rplW (Large ribosomal subunit protein uL23) in Enterococcus faecalis

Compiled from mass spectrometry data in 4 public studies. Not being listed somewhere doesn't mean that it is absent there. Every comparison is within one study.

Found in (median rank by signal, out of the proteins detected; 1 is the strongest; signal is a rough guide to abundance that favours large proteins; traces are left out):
• cultured cells	#42 of 1700 (2 studies, 31 to 52)
• biofilm (Proteus mirabilis with Enterococcus faecalis)	#110 of 5000 (1 study)

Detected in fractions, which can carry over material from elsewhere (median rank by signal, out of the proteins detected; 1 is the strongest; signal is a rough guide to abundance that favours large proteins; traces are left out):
• cultured cells, soluble fraction	#22 of 1500 (1 study)